Proteome of human HEK293 cells treated with the PRMT5 and BET warhead compounds (rows 1–506 of 2531)

Human HEK293 cells were exposed for 24 hours to a combination of two small molecules, Cmp 2 and JQ1, each at 1 µM. These are the two separate binding halves ('warheads') of a PRMT5-recruiting methylarginine-targeting chimera (MrTAC). Cmp 2 is the PRMT5-engaging part. JQ1 is a well-known inhibitor of BET bromodomain proteins such as BRD4. The cells were lysed whole in RIPA buffer and analysed by label-free proteomics.

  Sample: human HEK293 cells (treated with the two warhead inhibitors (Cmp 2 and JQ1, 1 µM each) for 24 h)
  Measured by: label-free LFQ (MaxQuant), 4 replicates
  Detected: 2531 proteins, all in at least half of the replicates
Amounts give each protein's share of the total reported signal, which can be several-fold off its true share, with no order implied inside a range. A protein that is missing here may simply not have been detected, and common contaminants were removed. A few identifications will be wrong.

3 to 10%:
gene	description
ACTB	Actin, cytoplasmic 1
H2AC18/H2AC11/H2AC14/…	Histone H2A type 2-A
H2BC26/H2BC3/H2BC21/…	Histone H2B type 3-B
H4C1	Histone H4

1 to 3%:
gene	name
EEF1A1/EEF1A1P5	Elongation factor 1-alpha 1
ENO1	Alpha-enolase
GAPDH	Glyceraldehyde-3-phosphate dehydrogenase
H2BC13/H2BC9	Histone H2B type 1-L
HSP90AB1	Heat shock protein HSP 90-beta
HSPA1A/HSPA1B	Heat shock 70 kDa protein 1A
TUBA1B/TUBA4A	Tubulin alpha-1B chain

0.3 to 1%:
gene	name
ACTC1/ACTA1/ACTA2/…	Actin, alpha cardiac muscle 1
ATP5F1B	ATP synthase F(1) complex subunit beta, mitochondrial
EEF2	Elongation factor 2
EIF4A1	Eukaryotic initiation factor 4A-I
H1-2	Histone H1.2
H3C15	Histone H3.2
HNRNPC/HNRNPCL1/HNRNPCL3/…	Heterogeneous nuclear ribonucleoproteins C1/C2
HSPA8	Heat shock cognate 71 kDa protein
LDHA	L-lactate dehydrogenase A chain
LDHB	L-lactate dehydrogenase B chain
MIF	Macrophage migration inhibitory factor
NME1	Nucleoside diphosphate kinase A
PFN1	Profilin-1
PKM	Pyruvate kinase PKM
PPIA	Peptidyl-prolyl cis-trans isomerase A
PRDX1	Peroxiredoxin-1
RPL11	Large ribosomal subunit protein uL5
SLC25A6	ADP/ATP translocase 3
TUBB2B	Tubulin beta-2B chain
TUBB4B	Tubulin beta-4B chain
VIM	Vimentin
YWHAE	14-3-3 protein epsilon

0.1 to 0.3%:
gene	name
AHCY	Adenosylhomocysteinase
ALDOA	Fructose-bisphosphate aldolase A
ATP5F1A	ATP synthase F(1) complex subunit alpha, mitochondrial
calm1a	Calmodulin
CANX	Calnexin
CCT3	T-complex protein 1 subunit gamma
CCT4	T-complex protein 1 subunit delta
CCT6A	T-complex protein 1 subunit zeta
CCT7	T-complex protein 1 subunit eta
CCT8	T-complex protein 1 subunit theta
CFL1	Cofilin-1
CKB	Creatine kinase B-type
CLTC	Clathrin heavy chain 1
COQ6	Ubiquinone biosynthesis monooxygenase COQ6, mitochondrial
CS	Citrate synthase, mitochondrial
DDX17	Probable ATP-dependent RNA helicase DDX17
DDX3X/DDX3Y	ATP-dependent RNA helicase DDX3X
DHX9	ATP-dependent RNA helicase A
EEF1D	Elongation factor 1-delta
EEF1G	Elongation factor 1-gamma
EIF5A/EIF5AL1/EIF5A2	Eukaryotic translation initiation factor 5A-1
ERH	Enhancer of rudimentary homolog
EZR	Ezrin
FASN	Fatty acid synthase
FLNA	Filamin-A
FSCN1	Fascin
GLO1	Lactoylglutathione lyase
GPI	Glucose-6-phosphate isomerase
GSTP1	Glutathione S-transferase P
HMGB1	High mobility group protein B1
HNRNPA1/HNRNPA1L3/HNRNPA1L2	Heterogeneous nuclear ribonucleoprotein A1
HNRNPA2B1	Heterogeneous nuclear ribonucleoproteins A2/B1
HNRNPD	Heterogeneous nuclear ribonucleoprotein D0
HNRNPH1	Heterogeneous nuclear ribonucleoprotein H
HNRNPK	Heterogeneous nuclear ribonucleoprotein K
HNRNPM	Heterogeneous nuclear ribonucleoprotein M
HNRNPU	Heterogeneous nuclear ribonucleoprotein U
HSP90AA1	Heat shock protein HSP 90-alpha
HSP90B1	Endoplasmin
HSPA4	Heat shock 70 kDa protein 4
HSPA5	Endoplasmic reticulum chaperone BiP
HSPA9	Stress-70 protein, mitochondrial
HSPD1	60 kDa heat shock protein, mitochondrial
HSPE1	10 kDa heat shock protein, mitochondrial
KRT8	Keratin, type II cytoskeletal 8
MDH1	Malate dehydrogenase, cytoplasmic
MDH2	Malate dehydrogenase, mitochondrial
MYH9	Myosin-9
MYL12A/MYL12B/MYL9	Myosin regulatory light chain 12A
MYL6	Myosin light polypeptide 6
NACA	Nascent polypeptide-associated complex subunit alpha, muscle-specific form
NCL	Nucleolin
NME2/NME2P1	Nucleoside diphosphate kinase B
NPM1	Nucleophosmin
PA2G4	Proliferation-associated protein 2G4
PABPC1	Polyadenylate-binding protein 1
PABPC4	Polyadenylate-binding protein 4
PARK7	Parkinson disease protein 7
PARP1	Poly [ADP-ribose] polymerase 1
PCBP1	Poly(rC)-binding protein 1
PCBP2	Poly(rC)-binding protein 2
PEBP1	Phosphatidylethanolamine-binding protein 1
PGAM1	Phosphoglycerate mutase 1
PGK1	Phosphoglycerate kinase 1
PHB2	Prohibitin-2
PPIB	Peptidyl-prolyl cis-trans isomerase B
PRDX6	Peroxiredoxin-6
PTBP1	Polypyrimidine tract-binding protein 1
PTMA	Prothymosin alpha
RAB1A	Ras-related protein Rab-1A
RACK1	Small ribosomal subunit protein RACK1
RAN	GTP-binding nuclear protein Ran
RBMX	RNA-binding motif protein, X chromosome
RPL12	Large ribosomal subunit protein uL11
RPL13	Large ribosomal subunit protein eL13
RPL13A	Large ribosomal subunit protein uL13
RPL14	Large ribosomal subunit protein eL14
RPL18	Large ribosomal subunit protein eL18
RPL18A	Large ribosomal subunit protein eL20
RPL21	Large ribosomal subunit protein eL21
RPL22	Large ribosomal subunit protein eL22
RPL23	Large ribosomal subunit protein uL14
RPL24	Large ribosomal subunit protein eL24
RPL27	Large ribosomal subunit protein eL27
RPL27A	Large ribosomal subunit protein uL15
RPL28	Large ribosomal subunit protein eL28
RPL30	Large ribosomal subunit protein eL30
RPL35	Large ribosomal subunit protein uL29
RPL4	Large ribosomal subunit protein uL4
RPL5	Large ribosomal subunit protein uL18
RPL6	Large ribosomal subunit protein eL6
RPL7	Large ribosomal subunit protein uL30
RPL7A	Large ribosomal subunit protein eL8
RPLP0/RPLP0P6	Large ribosomal subunit protein uL10
RPLP2	Large ribosomal subunit protein P2
RPS11	Small ribosomal subunit protein uS17
RPS12	Small ribosomal subunit protein eS12
RPS14	Small ribosomal subunit protein uS11
RPS18	Small ribosomal subunit protein uS13
RPS19	Small ribosomal subunit protein eS19
RPS2	Small ribosomal subunit protein uS5
RPS20	Small ribosomal subunit protein uS10
RPS23	Small ribosomal subunit protein uS12
RPS25	Small ribosomal subunit protein eS25
RPS26/RPS26P11	Small ribosomal subunit protein eS26
RPS27	Small ribosomal subunit protein eS27
RPS27A	Ubiquitin-ribosomal protein eS31 fusion protein
RPS3	Small ribosomal subunit protein uS3
RPS3A	Small ribosomal subunit protein eS1
RPS4X	Small ribosomal subunit protein eS4, X isoform
RPS8	Small ribosomal subunit protein eS8
RPS9	Small ribosomal subunit protein uS4
RPSA/RPSA2	Small ribosomal subunit protein uS2
SET/SETSIP	Protein SET
SHMT2	Serine hydroxymethyltransferase, mitochondrial
SLC25A5	ADP/ATP translocase 2
SRSF3	Serine/arginine-rich splicing factor 3
SUMO2	Small ubiquitin-related modifier 2
TAGLN2	Transgelin-2
TALDO1	Transaldolase
TCP1	T-complex protein 1 subunit alpha
TKT	Transketolase
TPI1	Triosephosphate isomerase
TUBB	Tubulin beta chain
TXN	Thioredoxin
UBA1	Ubiquitin-like modifier-activating enzyme 1
VCP	Transitional endoplasmic reticulum ATPase
VDAC1	Non-selective voltage-gated ion channel VDAC1
VDAC2	Non-selective voltage-gated ion channel VDAC2
YWHAZ	14-3-3 protein zeta/delta

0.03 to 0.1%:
gene name	name
ABCF1	ATP-binding cassette sub-family F member 1
ACAT2	Acetyl-CoA acetyltransferase, cytosolic
ACLY	ATP-citrate synthase
ACTN4	Alpha-actinin-4
ACTR2	Actin-related protein 2
ACTR3	Actin-related protein 3
ADSL	Adenylosuccinate lyase
AK2	Adenylate kinase 2, mitochondrial
ALDH18A1	Delta-1-pyrroline-5-carboxylate synthase
ALDH7A1	Alpha-aminoadipic semialdehyde dehydrogenase
ALYREF	THO complex subunit 4
ANP32A	Acidic leucine-rich nuclear phosphoprotein 32 family member A
ANP32B	Acidic leucine-rich nuclear phosphoprotein 32 family member B
ANXA1	Annexin A1
ANXA2/ANXA2P2	Annexin A2
ANXA5	Annexin A5
APRT	Adenine phosphoribosyltransferase
ARF3/ARF1	ADP-ribosylation factor 3
ARF4	ADP-ribosylation factor 4
ARHGDIA	Rho GDP-dissociation inhibitor 1
ARPC4	Actin-related protein 2/3 complex subunit 4
ATIC	Bifunctional purine biosynthesis protein ATIC
ATP1A1	Sodium/potassium-transporting ATPase subunit alpha-1
ATP2A2	Sarcoplasmic/endoplasmic reticulum calcium ATPase 2
ATP5F1C	ATP synthase F(1) complex subunit gamma, mitochondrial
ATP5F1D	ATP synthase F(1) complex subunit delta, mitochondrial
ATP5MG	ATP synthase F(0) complex subunit g, mitochondrial
ATP5MK	ATP synthase F(0) complex subunit k, mitochondrial
ATP5PO	ATP synthase peripheral stalk subunit OSCP, mitochondrial
BLMH	Bleomycin hydrolase
BUB3	Mitotic checkpoint protein BUB3
C1QBP	Complement component 1 Q subcomponent-binding protein, mitochondrial
CACYBP	Calcyclin-binding protein
CALR	Calreticulin
CAND1	Cullin-associated NEDD8-dissociated protein 1
CAP1	Adenylyl cyclase-associated protein 1
CAPZA2	F-actin-capping protein subunit alpha-2
CAPZB	F-actin-capping protein subunit beta
CBR1	Carbonyl reductase [NADPH] 1
CBX3	Chromobox protein homolog 3
CBX5	Chromobox protein homolog 5
CCT2	T-complex protein 1 subunit beta
CCT5	T-complex protein 1 subunit epsilon
CDC42	Cell division control protein 42 homolog
CDK1	Cyclin-dependent kinase 1
CLIC1	Chloride intracellular channel protein 1
CLNS1A	Methylosome subunit pICln
CORO1C	Coronin-1C
COX4I1	Cytochrome c oxidase subunit 4 isoform 1, mitochondrial
CPNE3	Copine-3
CSE1L	Exportin-2
CTPS1	CTP synthase 1
CTSD	Cathepsin D
CYB5R3	NADH-cytochrome b5 reductase 3
CYCS	Cytochrome c
DARS1	Aspartate--tRNA ligase, cytoplasmic
DDB1	DNA damage-binding protein 1
DDOST	Dolichyl-diphosphooligosaccharide--protein glycosyltransferase 48 kDa subunit
DDT/DDTL	D-dopachrome decarboxylase
DDX1	ATP-dependent RNA helicase DDX1
DDX21	Nucleolar RNA helicase 2
DDX39B	Spliceosome RNA helicase DDX39B
DDX5	Probable ATP-dependent RNA helicase DDX5
DEK	Protein DEK
DNAJA1	DnaJ homolog subfamily A member 1
DSTN	Destrin
DYNLL1	Dynein light chain 1, cytoplasmic
EBP	3-beta-hydroxysteroid-Delta(8),Delta(7)-isomerase
EEF1B2	Elongation factor 1-beta
EEF1E1	Eukaryotic translation elongation factor 1 epsilon-1
EFTUD2	116 kDa U5 small nuclear ribonucleoprotein component
EIF2S3/EIF2S3B	Eukaryotic translation initiation factor 2 subunit 3
EIF3A	Eukaryotic translation initiation factor 3 subunit A
EIF3B	Eukaryotic translation initiation factor 3 subunit B
EIF3C/EIF3CL	Eukaryotic translation initiation factor 3 subunit C
EIF3E	Eukaryotic translation initiation factor 3 subunit E
EIF3I	Eukaryotic translation initiation factor 3 subunit I
EIF3K	Eukaryotic translation initiation factor 3 subunit K
EIF4A3	Eukaryotic initiation factor 4A-III
EIF6	Eukaryotic translation initiation factor 6
ELAVL1	ELAV-like protein 1
EPRS1	Bifunctional glutamate/proline--tRNA ligase
ERP29	Endoplasmic reticulum resident protein 29
ETF1	Eukaryotic peptide chain release factor subunit 1
EWSR1	RNA-binding protein EWS
FBL	rRNA 2'-O-methyltransferase fibrillarin
FDPS	Farnesyl pyrophosphate synthase
FHL1	Four and a half LIM domains protein 1
FKBP1A	Peptidyl-prolyl cis-trans isomerase FKBP1A
FKBP4	Peptidyl-prolyl cis-trans isomerase FKBP4
FUS	RNA-binding protein FUS
G3BP1	Ras GTPase-activating protein-binding protein 1
GANAB	Neutral alpha-glucosidase AB
GARS1	Glycine--tRNA ligase
GART	Trifunctional purine biosynthetic protein adenosine-3
GDI2	Rab GDP dissociation inhibitor beta
GLOD4	Glyoxalase domain-containing protein 4
GNAI2	Guanine nucleotide-binding protein G(i) subunit alpha-2
GNB1	Guanine nucleotide-binding protein G(I)/G(S)/G(T) subunit beta-1
GOT1	Aspartate aminotransferase, cytoplasmic
GOT2	Aspartate aminotransferase, mitochondrial
GSTO1	Glutathione S-transferase omega-1
H1-10	Histone H1.10
HADHA	Trifunctional enzyme subunit alpha, mitochondrial
HAT1	Histone acetyltransferase type B catalytic subunit
HDAC2	Histone deacetylase 2
HEXB	Beta-hexosaminidase subunit beta
HINT1	Adenosine 5'-monophosphoramidase HINT1
HMGB3	High mobility group protein B3
HMGCS1	Hydroxymethylglutaryl-CoA synthase, cytoplasmic
HMGN2	Non-histone chromosomal protein HMG-17
HNRNPA0	Heterogeneous nuclear ribonucleoprotein A0
HNRNPA3	Heterogeneous nuclear ribonucleoprotein A3
HNRNPAB	Heterogeneous nuclear ribonucleoprotein A/B
HNRNPF	Heterogeneous nuclear ribonucleoprotein F
HNRNPH3	Heterogeneous nuclear ribonucleoprotein H3
HNRNPL	Heterogeneous nuclear ribonucleoprotein L
HNRNPR	Heterogeneous nuclear ribonucleoprotein R
HPRT1	Hypoxanthine-guanine phosphoribosyltransferase
HSD17B10	3-hydroxyacyl-CoA dehydrogenase type-2
HSD17B4	Peroxisomal multifunctional enzyme type 2
HSP90AB2P	Putative heat shock protein HSP 90-beta 2
IARS1	Isoleucine--tRNA ligase, cytoplasmic
IDH3A	Isocitrate dehydrogenase [NAD] subunit alpha, mitochondrial
IGF2BP1	Insulin-like growth factor 2 mRNA-binding protein 1
ILF2	Interleukin enhancer-binding factor 2
ILF3	Interleukin enhancer-binding factor 3
IMPDH2	Inosine-5'-monophosphate dehydrogenase 2
IPO5	Importin-5
IPO8	Importin-8
KHSRP	Far upstream element-binding protein 2
KPNA2	Importin subunit alpha-1
KPNB1	Importin subunit beta-1
KRT18	Keratin, type I cytoskeletal 18
KRT19	Keratin, type I cytoskeletal 19
LCP1	Plastin-2
LMNA	Prelamin-A/C
LMNB1	Lamin-B1
LRPPRC	Leucine-rich PPR motif-containing protein, mitochondrial
LRRC59	Leucine-rich repeat-containing protein 59
LTA4H	Leukotriene A-4 hydrolase
MACROH2A1	Core histone macro-H2A.1
MAGOHB/MAGOH	Protein mago nashi homolog 2
MAPRE1	Microtubule-associated protein RP/EB family member 1
MAT2A	S-adenosylmethionine synthase isoform type-2
MATR3	Matrin-3
MCM7	DNA replication licensing factor MCM7
ME2	NAD-dependent malic enzyme, mitochondrial
MRPL12	Large ribosomal subunit protein bL12m
MT-CO2	Cytochrome c oxidase subunit 2
MTHFD1	C-1-tetrahydrofolate synthase, cytoplasmic
MYDGF	Myeloid-derived growth factor
NAP1L1	Nucleosome assembly protein 1-like 1
NARS1	Asparagine--tRNA ligase, cytoplasmic
NASP	Nuclear autoantigenic sperm protein
NONO	Non-POU domain-containing octamer-binding protein
NPEPPS	Puromycin-sensitive aminopeptidase
NUDC	Nuclear migration protein nudC
OAT	Ornithine aminotransferase, mitochondrial
OLA1	Obg-like ATPase 1
OTUB1	Ubiquitin thioesterase OTUB1
P4HB	Protein disulfide-isomerase
PAICS	Bifunctional phosphoribosylaminoimidazole carboxylase/phosphoribosylaminoimidazole succinocarboxamide synthetase
PCMT1	Protein-L-isoaspartate(D-aspartate) O-methyltransferase
PCNA	Proliferating cell nuclear antigen
PDCD4	Programmed cell death protein 4
PDCD5	Programmed cell death protein 5
PDIA3	Protein disulfide-isomerase A3
PDIA4	Protein disulfide-isomerase A4
PDIA6	Protein disulfide-isomerase A6
PGD	6-phosphogluconate dehydrogenase, decarboxylating
PHB1	Prohibitin 1
PHGDH	D-3-phosphoglycerate dehydrogenase
PLD3	5'-3' exonuclease PLD3
PLS3	Plastin-3
PPA1	Inorganic pyrophosphatase
PPP1CA	Serine/threonine-protein phosphatase PP1-alpha catalytic subunit
PPP2CA	Serine/threonine-protein phosphatase 2A catalytic subunit alpha isoform
PPP2R1A	Serine/threonine-protein phosphatase 2A 65 kDa regulatory subunit A alpha isoform
PRDX2	Peroxiredoxin-2
PRDX3	Thioredoxin-dependent peroxide reductase, mitochondrial
PRDX4	Peroxiredoxin-4
PRKCSH	Glucosidase 2 subunit beta
PRKDC	DNA-dependent protein kinase catalytic subunit
Prmt1	Protein arginine N-methyltransferase 1
PRPF19	Pre-mRNA-processing factor 19
PRPS2	Ribose-phosphate pyrophosphokinase 2
PSAP	Prosaposin
PSAT1	Phosphoserine aminotransferase
PSMA1	Proteasome subunit alpha type-1
PSMA2	Proteasome subunit alpha type-2
PSMA3	Proteasome subunit alpha type-3
PSMA4	Proteasome subunit alpha type-4
PSMA5	Proteasome subunit alpha type-5
PSMA6	Proteasome subunit alpha type-6
PSMA7	Proteasome subunit alpha type-7
PSMB1	Proteasome subunit beta type-1
PSMB3	Proteasome subunit beta type-3
PSMB4	Proteasome subunit beta type-4
PSMB5	Proteasome subunit beta type-5
PSMB6	Proteasome subunit beta type-6
PSMC1	26S proteasome regulatory subunit 4
PSMC2	26S proteasome regulatory subunit 7
PSMC4	26S proteasome regulatory subunit 6B
PSMC5	26S proteasome regulatory subunit 8
PSMD1	26S proteasome non-ATPase regulatory subunit 1
PSMD11	26S proteasome non-ATPase regulatory subunit 11
PSMD14	26S proteasome non-ATPase regulatory subunit 14
PSMD2	26S proteasome non-ATPase regulatory subunit 2
PSMD3	26S proteasome non-ATPase regulatory subunit 3
PSME1	Proteasome activator complex subunit 1
PTGES3	Prostaglandin E synthase 3
RAB11B/RAB11A	Ras-related protein Rab-11B
RAB5C	Ras-related protein Rab-5C
RAB6A	Ras-related protein Rab-6A
RAB7A	Ras-related protein Rab-7a
RAC1/RAC2	Ras-related C3 botulinum toxin substrate 1
RALY	RNA-binding protein Raly
RANBP1	Ran-specific GTPase-activating protein
RANGAP1	Ran GTPase-activating protein 1
RAP1B/RAP1BL	Ras-related protein Rap-1b
RAP2C/RAP2A	Ras-related protein Rap-2c
RARS1	Arginine--tRNA ligase, cytoplasmic
RBBP7	Histone-binding protein RBBP7
RBM3	RNA-binding protein 3
RCC2	Protein RCC2
RHOA	Transforming protein RhoA
RNH1	Ribonuclease inhibitor
RNPEP	Aminopeptidase B
RPA1	Replication protein A 70 kDa DNA-binding subunit
RPL10	Large ribosomal subunit protein uL16
RPL10A	Large ribosomal subunit protein uL1
RPL15	Large ribosomal subunit protein eL15
RPL17	Large ribosomal subunit protein uL22
RPL19	Large ribosomal subunit protein eL19
RPL23A	Large ribosomal subunit protein uL23
RPL26/RPL26L1	Large ribosomal subunit protein uL24
RPL3	Large ribosomal subunit protein uL3
RPL32	Large ribosomal subunit protein eL32
RPL34	Large ribosomal subunit protein eL34
RPL35A	Large ribosomal subunit protein eL33
RPL36	Large ribosomal subunit protein eL36
RPL37A	Large ribosomal subunit protein eL43
RPL38	Large ribosomal subunit protein eL38
RPL8	Large ribosomal subunit protein uL2
RPL9	Large ribosomal subunit protein uL6
RPN1	Dolichyl-diphosphooligosaccharide--protein glycosyltransferase subunit 1
RPS13	Small ribosomal subunit protein uS15
rps15a	Small ribosomal subunit protein uS8
RPS16	Small ribosomal subunit protein uS9
RPS17	Small ribosomal subunit protein eS17
RPS24	Small ribosomal subunit protein eS24
RPS5	Small ribosomal subunit protein uS7
RPS6	Small ribosomal subunit protein eS6
RPS7	Small ribosomal subunit protein eS7
RSL1D1	Ribosomal L1 domain-containing protein 1
RTN4	Reticulon-4
RUVBL1	RuvB-like 1
RUVBL2	RuvB-like 2
S100A11	Protein S100-A11
SAR1A	Small COPII coat GTPase SAR1A
SDHA	Succinate dehydrogenase [ubiquinone] flavoprotein subunit, mitochondrial
SDHB	Succinate dehydrogenase [ubiquinone] iron-sulfur subunit, mitochondrial
SEPTIN7	Septin-7
SERBP1	SERPINE1 mRNA-binding protein 1
SF3A1	Splicing factor 3A subunit 1
SF3B3	Splicing factor 3B subunit 3
SFPQ	Splicing factor, proline- and glutamine-rich
SFXN1	Sideroflexin-1
SLC25A3	Solute carrier family 25 member 3
SMS	Spermine synthase
SMU1	WD40 repeat-containing protein SMU1
SND1	Staphylococcal nuclease domain-containing protein 1
SNRNP200	U5 small nuclear ribonucleoprotein 200 kDa helicase
SNRPA	U1 small nuclear ribonucleoprotein A
SNRPB/SNRPN	Small nuclear ribonucleoprotein-associated proteins B and B'
SNRPD1	Small nuclear ribonucleoprotein Sm D1
SNRPD2	Small nuclear ribonucleoprotein Sm D2
SNRPD3	Small nuclear ribonucleoprotein Sm D3
SOD1	Superoxide dismutase [Cu-Zn]
SRI	Sorcin
SRSF1	Serine/arginine-rich splicing factor 1
SRSF2	Serine/arginine-rich splicing factor 2
SRSF6	Serine/arginine-rich splicing factor 6
SRSF7	Serine/arginine-rich splicing factor 7
SRSF9	Serine/arginine-rich splicing factor 9
SSB	Lupus La protein
SSRP1	FACT complex subunit SSRP1
ST13/ST13P5/ST13P4	Hsc70-interacting protein
STIP1	Stress-induced-phosphoprotein 1
STMN1	Stathmin
STRAP	Serine-threonine kinase receptor-associated protein
SUB1	Activated RNA polymerase II transcriptional coactivator p15
SUPT16H	FACT complex subunit SPT16
SYNCRIP	Heterogeneous nuclear ribonucleoprotein Q
TARS1	Threonine--tRNA ligase 1, cytoplasmic
TBCA	Tubulin-specific chaperone A
TBCB	Tubulin-folding cofactor B
TLN1	Talin-1
TMEM33	Transmembrane protein 33
TMPO	Lamina-associated polypeptide 2, isoform alpha
TOMM40	Mitochondrial import receptor subunit TOM40 homolog
TOP1	DNA topoisomerase 1
TOP2A	DNA topoisomerase 2-alpha
TPM4	Tropomyosin alpha-4 chain
TRA2B	Transformer-2 protein homolog beta
TRAP1	Heat shock protein 75 kDa, mitochondrial
TRIM28	Transcription intermediary factor 1-beta
TUBA1C	Tubulin alpha-1C chain
TUFM	Elongation factor Tu, mitochondrial
TXNDC17	Thioredoxin domain-containing protein 17
TXNDC5	Thioredoxin domain-containing protein 5
TXNRD1	Thioredoxin reductase 1, cytoplasmic
UBA2	SUMO-activating enzyme subunit 2
UBE2D3/UBE2D2	Ubiquitin-conjugating enzyme E2 D3
UBE2I	SUMO-conjugating enzyme UBC9
UBE2L3/UBE2L5	Ubiquitin-conjugating enzyme E2 L3
UBE2M	NEDD8-conjugating enzyme Ubc12
UBE2N/UBE2NL	Ubiquitin-conjugating enzyme E2 N
UBE2V1	Ubiquitin-conjugating enzyme E2 variant 1
UCHL1	Ubiquitin carboxyl-terminal hydrolase isozyme L1
UQCRC2	Cytochrome b-c1 complex subunit 2, mitochondrial
USP14	Ubiquitin carboxyl-terminal hydrolase 14
VARS1	Valine--tRNA ligase
VBP1	Prefoldin subunit 3
VCL	Vinculin
VDAC3	Non-selective voltage-gated ion channel VDAC3
WDR1	WD repeat-containing protein 1
XPO5	Exportin-5
XRCC5	X-ray repair cross-complementing protein 5
XRCC6	X-ray repair cross-complementing protein 6
YBX1	Y-box-binding protein 1
YWHAB	14-3-3 protein beta/alpha
YWHAG	14-3-3 protein gamma
YWHAQ	14-3-3 protein theta

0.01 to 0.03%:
gene	protein
ABCE1	ATP-binding cassette sub-family E member 1
ARPC2	Actin-related protein 2/3 complex subunit 2
EIF1AX/EIF1AY	Eukaryotic translation initiation factor 1A, X-chromosomal
EIF4G1	Eukaryotic translation initiation factor 4 gamma 1
IQGAP1	Ras GTPase-activating-like protein IQGAP1
LARS1	Leucine--tRNA ligase, cytoplasmic
RTCB	RNA-splicing ligase RtcB homolog
TARDBP	TAR DNA-binding protein 43

Core histones, actin, translation elongation factors, HSP70/HSP90 chaperones and glycolytic enzymes such as GAPDH, ENO1 and LDHA rank highest, as expected for a whole-cell lysate of a proliferating line. Because JQ1 blocks BET-dependent transcription, this is a drug-treated state rather than an untreated baseline.